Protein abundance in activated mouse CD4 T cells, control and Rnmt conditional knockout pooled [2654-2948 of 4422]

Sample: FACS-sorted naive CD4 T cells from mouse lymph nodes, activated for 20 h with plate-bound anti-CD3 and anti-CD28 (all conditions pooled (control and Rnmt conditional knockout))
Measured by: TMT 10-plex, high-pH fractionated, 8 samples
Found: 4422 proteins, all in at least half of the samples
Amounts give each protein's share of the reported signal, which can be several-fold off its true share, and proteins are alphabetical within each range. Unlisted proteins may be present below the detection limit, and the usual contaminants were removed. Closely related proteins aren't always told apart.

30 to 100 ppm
Aaas (Aladin)
Abhd11 (sn-1-specific diacylglycerol lipase ABHD11)
Abr (Active breakpoint cluster region-related protein)
Abtb2 (Ankyrin repeat and BTB/POZ domain-containing protein 2)
Acacb (Acetyl-CoA carboxylase 2)
Acap2 (Arf-GAP with coiled-coil, ANK repeat and PH domain-containing protein 2)
Ado (2-aminoethanethiol dioxygenase)
Alad (Delta-aminolevulinic acid dehydratase)
Amdhd2 (N-acetylglucosamine-6-phosphate deacetylase)
Anks1a (Ankyrin repeat and SAM domain-containing protein 1A)
Ano8 (Anoctamin-8)
Anxa4 (Annexin A4)
Ap1b1 (AP-1 complex subunit beta-1)
Ap2s1 (AP-2 complex subunit sigma)
Araf (Serine/threonine-protein kinase A-Raf)
Arb2a (Cotranscriptional regulator ARB2A)
Armt1 (Damage-control phosphatase ARMT1)
As3mt (Arsenite methyltransferase)
Atf1 (Cyclic AMP-dependent transcription factor ATF-1)
Atp9b (Probable phospholipid-transporting ATPase IIB)
Atr (Serine/threonine-protein kinase ATR)
Bak1 (Bcl-2 homologous antagonist/killer)
Blvrb (Flavin reductase (NADPH))
Brap (BRCA1-associated protein)
Bsg (Basigin)
Bud13 (BUD13 homolog)
Calm1 (Calmodulin)
Caprin1 (Caprin-1)
Card19 (Caspase recruitment domain-containing protein 19)
Cars2 (Probable cysteine--tRNA ligase, mitochondrial)
Casc3 (Protein CASC3)
Ccdc51 (Mitochondrial potassium channel)
Ccdc6 (Coiled-coil domain-containing protein 6)
Ccdc86 (Coiled-coil domain-containing protein 86)
Cd2ap (CD2-associated protein)
Cd69 (Early activation antigen CD69)
Cdan1 (Codanin-1)
Cdc45 (Cell division control protein 45 homolog)
Cdk5rap2 (CDK5 regulatory subunit-associated protein 2)
Cdkn2aip (CDKN2A-interacting protein)
Cenpv (Centromere protein V)
Cep63 (Centrosomal protein of 63 kDa)
Chaf1b (Chromatin assembly factor 1 subunit B)
Clk1 (Dual specificity protein kinase CLK1)
Cmtr2 (Cap-specific mRNA (nucleoside-2'-O-)-methyltransferase 2)
Cntrl (Centriolin)
Cog4 (Conserved oligomeric Golgi complex subunit 4)
Colgalt1 (Procollagen galactosyltransferase 1)
Cops3 (COP9 signalosome complex subunit 3)
Crebbp (Histone lysine acetyltransferase CREBBP)
Cry1/Cry2 (Cryptochrome-1)
Csnk1a1 (Casein kinase I isoform alpha)
Cwf19l1 (CWF19-like protein 1)
Cyb5a (Cytochrome b5)
Cyld (Ubiquitin carboxyl-terminal hydrolase CYLD)
Cytip (Cytohesin-interacting protein)
Dcaf11 (DDB1- and CUL4-associated factor 11)
Dcaf8 (DDB1- and CUL4-associated factor 8)
Ddhd2 (Triacylglycerol hydrolase DDHD2)
Dennd4c (DENN domain-containing protein 4C)
Derl1 (Derlin-1)
Dglucy (D-glutamate cyclase, mitochondrial)
Dhcr24 (Delta(24)-sterol reductase)
Dhcr7 (7-dehydrocholesterol reductase)
Dhrs1 (Dehydrogenase/reductase SDR family member 1)
Dhrs13 (Dehydrogenase/reductase SDR family member 13)
Dnaaf10 (Dynein axonemal assembly factor 10)
Dnttip1 (Deoxynucleotidyltransferase terminal-interacting protein 1)
Dvl2 (Segment polarity protein dishevelled homolog DVL-2)
Dync1li1 (Cytoplasmic dynein 1 light intermediate chain 1)
Eci1 (Enoyl-CoA delta isomerase 1, mitochondrial)
Ecsit (Evolutionarily conserved signaling intermediate in Toll pathway, mitochondrial)
Eef1e1 (Eukaryotic translation elongation factor 1 epsilon-1)
Ell (RNA polymerase II elongation factor ELL)
Elob (Elongin-B)
Elp4 (Elongator complex protein 4)
Emc4 (ER membrane protein complex subunit 4)
Emc8 (ER membrane protein complex subunit 8)
Endog (Endonuclease G, mitochondrial)
Epm2aip1 (EPM2A-interacting protein 1)
Erp29 (Endoplasmic reticulum resident protein 29)
Ets1 (Protein C-ets-1)
Exog (Nuclease EXOG, mitochondrial)
Eya3 (Protein phosphatase EYA3)
Ezh1 (Histone-lysine N-methyltransferase EZH1)
Fbn1 (Fibrillin-1)
Fbxo28 (F-box only protein 28)
Fbxo38 (F-box only protein 38)
Fen1 (Flap endonuclease 1)
Filip1l (Filamin A-interacting protein 1-like)
Fkbp3 (Peptidyl-prolyl cis-trans isomerase FKBP3)
Foxk1 (Forkhead box protein K1)
Fra10ac1 (Protein FRA10AC1 homolog)
Galk2 (N-acetylgalactosamine kinase)
Galnt1 (Polypeptide N-acetylgalactosaminyltransferase 1)
Gbp5 (Guanylate-binding protein 5)
Gcfc2 (Intron Large complex component GCFC2)
Gclc (Glutamate--cysteine ligase catalytic subunit)
Gle1 (mRNA export factor GLE1)
Gnpda2 (Glucosamine-6-phosphate deaminase 2)
Gpalpp1 (GPALPP motifs-containing protein 1)
Gpatch4 (G patch domain-containing protein 4)
Gpr183 (G-protein coupled receptor 183)
Grsf1 (G-rich sequence factor 1)
Gtf3c4 (General transcription factor 3C polypeptide 4)
Hbs1l (HBS1-like protein)
Hip1r (Huntingtin-interacting protein 1-related protein)
Hivep3 (Transcription factor HIVEP3)
Ibtk (Inhibitor of Bruton tyrosine kinase)
Ifi203 (Interferon-activable protein 203)
Ilf2 (Interleukin enhancer-binding factor 2)
Ints14 (Integrator complex subunit 14)
Ipcef1 (Interactor protein for cytohesin exchange factors 1)
Ipo8 (Importin-8)
Irak2 (Interleukin-1 receptor-associated kinase-like 2)
Irak4 (Interleukin-1 receptor-associated kinase 4)
Irf8 (Interferon regulatory factor 8)
Itgb1 (Integrin beta-1)
Itpa (Inosine triphosphate pyrophosphatase)
Kctd12 (BTB/POZ domain-containing protein KCTD12)
Kdm1b (Lysine-specific histone demethylase 1B)
Kdm6a (Lysine-specific demethylase 6A)
Kdm6b (Lysine-specific demethylase 6B)
Kiaa2013 (Uncharacterized protein KIAA2013)
Kif3b (Kinesin-like protein KIF3B)
Lclat1 (Lysocardiolipin acyltransferase 1)
Ldhb (L-lactate dehydrogenase B chain)
Ldlr (Low-density lipoprotein receptor)
Leo1 (RNA polymerase-associated protein LEO1)
Lgals1 (Galectin-1)
Lmf1 (Lipase maturation factor 1)
Lrpap1 (Alpha-2-macroglobulin receptor-associated protein)
Man1a1 (Mannosyl-oligosaccharide 1,2-alpha-mannosidase IA)
Map4 (Microtubule-associated protein 4)
Mapre1 (Microtubule-associated protein RP/EB family member 1)
Mast3 (Microtubule-associated serine/threonine-protein kinase 3)
Max (Protein max)
Mbnl1/Mbnl3/Mbnl2 (Muscleblind-like protein 1)
Med14 (Mediator of RNA polymerase II transcription subunit 14)
Med23 (Mediator of RNA polymerase II transcription subunit 23)
Med24 (Mediator of RNA polymerase II transcription subunit 24)
Mff (Mitochondrial fission factor)
Mib1 (E3 ubiquitin-protein ligase MIB1)
Mob1a/Mob1b (MOB kinase activator 1A)
Mrpl1 (Large ribosomal subunit protein uL1m)
Mrpl10 (Large ribosomal subunit protein uL10m)
Mrpl15 (Large ribosomal subunit protein uL15m)
Mrpl44 (Large ribosomal subunit protein mL44)
Mrps15 (Small ribosomal subunit protein uS15m)
Mrps7 (Small ribosomal subunit protein uS7m)
Mrrf (Ribosome-recycling factor, mitochondrial)
Mrs2 (Magnesium transporter MRS2 homolog, mitochondrial)
Msh3 (DNA mismatch repair protein Msh3)
Myo1c (Unconventional myosin-Ic)
Nans (N-acetylneuraminate-9-phosphate synthase)
Nasp (Nuclear autoantigenic sperm protein)
Ndrg3 (Protein NDRG3)
Ndufb7 (NADH dehydrogenase [ubiquinone] 1 beta subcomplex subunit 7)
Ndufs7 (NADH dehydrogenase [ubiquinone] iron-sulfur protein 7, mitochondrial)
Nefh (Neurofilament heavy polypeptide)
Nelfa (Negative elongation factor A)
Nfat5 (Nuclear factor of activated T-cells 5)
Nfkbib (NF-kappa-B inhibitor beta)
Nfkbid (NF-kappa-B inhibitor delta)
Nfrkb (Nuclear factor related to kappa-B-binding protein)
Nhp2 (H/ACA ribonucleoprotein complex subunit 2)
Niban1 (Protein Niban 1)
Nisch (Nischarin)
Nmt1 (Glycylpeptide N-tetradecanoyltransferase 1)
Noa1 (Nitric oxide-associated protein 1)
Nol9 (Polynucleotide 5'-hydroxyl-kinase NOL9)
Npepl1 (Probable aminopeptidase NPEPL1)
Nsmce2 (E3 SUMO-protein ligase NSE2)
Nt5dc3 (5'-nucleotidase domain-containing protein 3)
Ntan1 (Protein N-terminal asparagine amidohydrolase)
Nufip2 (FMR1-interacting protein NUFIP2)
Odf2 (Outer dense fiber protein 2)
Orc1 (Origin recognition complex subunit 1)
Orc2 (Origin recognition complex subunit 2)
Otud5 (OTU domain-containing protein 5)
Ovca2 (Esterase OVCA2)
P4ha1 (Prolyl 4-hydroxylase subunit alpha-1)
Padi2 (Protein-arginine deiminase type-2)
Paox (Peroxisomal N(1)-acetyl-spermine/spermidine oxidase)
Pcid2 (PCI domain-containing protein 2)
Pdcd6 (Programmed cell death protein 6)
Pdk3 ([Pyruvate dehydrogenase (acetyl-transferring)] kinase isozyme 3, mitochondrial)
Pex11b (Peroxisomal membrane protein 11B)
Phrf1 (PHD and RING finger domain-containing protein 1)
Pim1/Pim3 (Serine/threonine-protein kinase pim-1)
Plin3 (Perilipin-3)
Pmvk (Phosphomevalonate kinase)
Pnpo (Pyridoxine-5'-phosphate oxidase)
Poglut1 (Protein O-glucosyltransferase 1)
Polk (DNA polymerase kappa)
Ppig (Peptidyl-prolyl cis-trans isomerase G)
Ppp4r1 (Serine/threonine-protein phosphatase 4 regulatory subunit 1)
Ppp4r2 (Serine/threonine-protein phosphatase 4 regulatory subunit 2)
Ppp4r3b (Serine/threonine-protein phosphatase 4 regulatory subunit 3B)
Prkca (Protein kinase C alpha type)
Prpsap1 (Phosphoribosyl pyrophosphate synthase-associated protein 1)
Psd4 (PH and SEC7 domain-containing protein 4)
Psmg1 (Proteasome assembly chaperone 1)
Pus3 (tRNA pseudouridine(38/39) synthase)
Pycr2 (Pyrroline-5-carboxylate reductase 2)
Pyroxd1 (Pyridine nucleotide-disulfide oxidoreductase domain-containing protein 1)
Q3TQI7 (Splicing factor C9orf78 homolog)
Q8K039 (Uncharacterized protein KIAA1143 homolog)
R3hcc1 (R3H and coiled-coil domain-containing protein 1)
Rab43/Rab19 (Ras-related protein Rab-43)
Rad17 (Cell cycle checkpoint protein RAD17)
Rae1 (mRNA export factor)
Rb1cc1 (RB1-inducible coiled-coil protein 1)
Rbfa (Putative ribosome-binding factor A, mitochondrial)
Rbm15b (Putative RNA-binding protein 15B)
Rbm26 (RNA-binding protein 26)
Rbm28 (RNA-binding protein 28)
Rbmx (RNA-binding motif protein, X chromosome)
Reps1 (RalBP1-associated Eps domain-containing protein 1)
Riok3 (Serine/threonine-protein kinase RIO3)
Rnf123 (E3 ubiquitin-protein ligase RNF123)
Rnf169 (E3 ubiquitin-protein ligase RNF169)
Rpa2 (Replication protein A 32 kDa subunit)
Rpp38 (Ribonuclease P protein subunit p38)
Rrad (GTP-binding protein RAD)
Rsu1 (Ras suppressor protein 1)
Runx1 (Runt-related transcription factor 1)
Rwdd2b (RWD domain-containing protein 2B)
Sap130 (Histone deacetylase complex subunit SAP130)
Saraf (Store-operated calcium entry-associated regulatory factor)
Scly (Selenocysteine lyase)
Sec14l1 (SEC14-like protein 1)
Sec62 (Translocation protein SEC62)
Sfr1 (Swi5-dependent recombination DNA repair protein 1 homolog)
Sfswap (Splicing factor, suppressor of white-apricot homolog)
Sfxn2 (Sideroflexin-2)
Shc1 (SHC-transforming protein 1)
Sirt1 (NAD-dependent protein deacetylase sirtuin-1)
Sirt7 (NAD-dependent protein deacetylase sirtuin-7)
Slain2 (SLAIN motif-containing protein 2)
Slc12a2 (Solute carrier family 12 member 2)
Slc1a5 (Neutral amino acid transporter B(0))
Slc25a20 (Mitochondrial carnitine/acylcarnitine carrier protein)
Smad4 (Mothers against decapentaplegic homolog 4)
Smap2 (Stromal membrane-associated protein 2)
Spryd4 (SPRY domain-containing protein 4)
St6galnac4 (Alpha-N-acetyl-neuraminyl-2,3-beta-galactosyl-1,3-N-acetyl-galactosaminide alpha-2,6-sialyltransferase)
Stard7 (StAR-related lipid transfer protein 7, mitochondrial)
Stat2 (Signal transducer and activator of transcription 2)
Stat5b (Signal transducer and activator of transcription 5B)
Stx4 (Syntaxin-4)
Surf6 (Surfeit locus protein 6)
Suz12 (Polycomb protein Suz12)
Taf2 (Transcription initiation factor TFIID subunit 2)
Tasor (Protein TASOR)
Tbc1d10a (TBC1 domain family member 10A)
Tbc1d2b (TBC1 domain family member 2B)
Tbcel (Tubulin-specific chaperone cofactor E-like protein)
Tdp2 (Tyrosyl-DNA phosphodiesterase 2)
Tfpt (TCF3 fusion partner homolog)
Thumpd2 (U6 snRNA (guanine-N(2))-methyltransferase THUMPD2)
Tmco1 (Calcium load-activated calcium channel)
Tmco6 (Transmembrane and coiled-coil domain-containing protein 6)
Tmem106b (Transmembrane protein 106B)
Tmem168 (Transmembrane protein 168)
Tmem214 (Transmembrane protein 214)
Tmem41b (Transmembrane protein 41B)
Tmf1 (TATA element modulatory factor)
Tmx2 (Thioredoxin-related transmembrane protein 2)
Tnip1 (TNFAIP3-interacting protein 1)
Topbp1 (DNA topoisomerase 2-binding protein 1)
Trappc13 (Trafficking protein particle complex subunit 13)
Trex1 (Three-prime repair exonuclease 1)
Trim65 (E3 ubiquitin-protein ligase TRIM65)
Trmo (tRNA (adenine(37)-N6)-methyltransferase)
Trmt44 (Probable tRNA (uracil-O(2)-)-methyltransferase)
Tsc2 (Tuberin)
Ttc1 (Tetratricopeptide repeat protein 1)
Ttc14 (Tetratricopeptide repeat protein 14)
Txndc5 (Thioredoxin domain-containing protein 5)
Ubr1 (E3 ubiquitin-protein ligase UBR1)
Uri1 (Unconventional prefoldin RPB5 interactor)
Usp10 (Ubiquitin carboxyl-terminal hydrolase 10)
Vma12 (Vacuolar ATPase assembly protein VMA12)
Vps51 (Vacuolar protein sorting-associated protein 51 homolog)
Wdr24 (GATOR2 complex protein WDR24)
Wdr48 (WD repeat-containing protein 48)
Zc3h10 (Zinc finger CCCH domain-containing protein 10)
Zc3hc1 (Zinc finger C3HC-type protein 1)
Zdhhc20 (Palmitoyltransferase ZDHHC20)
Zmym2 (Zinc finger MYM-type protein 2)
Zmym4 (Zinc finger MYM-type protein 4)
Znf592 (Zinc finger protein 592)
Znf652 (Zinc finger protein 652)
Znhit6 (Box C/D snoRNA protein 1)